## FBN1 Fibrillin-1, Sus scrofa [Q9TV36]

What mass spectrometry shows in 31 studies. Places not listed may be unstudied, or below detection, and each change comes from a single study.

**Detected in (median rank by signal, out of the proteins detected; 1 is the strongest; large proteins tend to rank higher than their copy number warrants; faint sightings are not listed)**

  artery	no. 41 of 2100 (1 study)
  small intestine submucosa	no. 35 of 1300 (1 study)
  breast	no. 90 of 2200 (1 study)
  vocal fold	no. 100 of 1600 (1 study)
  longissimus dorsi muscle	no. 200 of 5100 (1 study)
  lung lower lobe	no. 160 of 3200 (1 study)
  lung	no. 200 of 4600 (1 study)
  endometrium	no. 230 of 5100 (1 study)
  skeletal muscle (thigh)	no. 140 of 1700 (1 study)
  skeletal muscle (upper arm)	no. 140 of 1600 (1 study)
  lung upper lobe	no. 200 of 2900 (1 study)
  adenohypophysis	no. 260 of 2600 (1 study)
  heart	no. 230 of 1700 (3 studies, 180 to 800)
  biceps femoris muscle	no. 170 of 910 (1 study)
  lung	no. 390 of 4200 (2 studies, 340 to 440)
  pancreas	no. 520 of 6500 (2 studies, 300 to 750)
  triceps brachii muscle	no. 210 of 950 (1 study)
  skeletal muscle	no. 290 of 1800 (4 studies, 200 to 990)
  right atrium	no. 510 of 5200 (1 study)
  right ventricle	no. 530 of 5000 (1 study)
  left ventricle	no. 550 of 5000 (1 study)
  fermented sausage (Sus scrofa with Lactococcus lactis)	no. 340 of 1900 (1 study)
  cerebrospinal fluid	no. 270 of 740 (1 study)
  heart left ventricle	no. 490 of 2400 (2 studies, 220 to 750)
  left atrium	no. 740 of 5200 (1 study)
  articular cartilage	no. 280 of 520 (1 study)
  liver	no. 930 of 3700 (2 studies, 780 to 1100)
  glomerulus	no. 780 of 1400 (1 study)
  liver	no. 920 of 1500 (1 study)
  airway leukocytes	no. 1200 of 2400 (1 study)
  heart	no. 920 of 1400 (1 study)
  granulosa cells	no. 1800 of 3100 (1 study)
  anterior pituitary cells	no. 3300 of 6400 (1 study)

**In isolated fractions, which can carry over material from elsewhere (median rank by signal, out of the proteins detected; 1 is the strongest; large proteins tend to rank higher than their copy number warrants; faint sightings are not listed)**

  heart, extracellular matrix	no. 4 of 530 (1 study)
  breast, decellularized extracellular matrix	no. 10 of 1300 (1 study)
  small intestine, decellularized extracellular matrix	no. 15 of 320 (1 study)
  artery, decellularized extracellular matrix	no. 57 of 2400 (1 study)
  stomach, decellularized extracellular matrix	no. 39 of 310 (1 study)
  gastric parietal cells, tubulovesicles	no. 150 of 2400 (1 study)
  small intestine, extracellular matrix	no. 200 of 700 (1 study)
  liver, microsomes	no. 330 of 1600 (1 study)

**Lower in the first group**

  adenohypophysis of 6-month-old pigs | GHR knockout vs wild type | 1.5-fold (n=4)
  decellularized stomach extracellular matrix from pigs | adult pig vs piglet source tissue | 2.8-fold (n=3)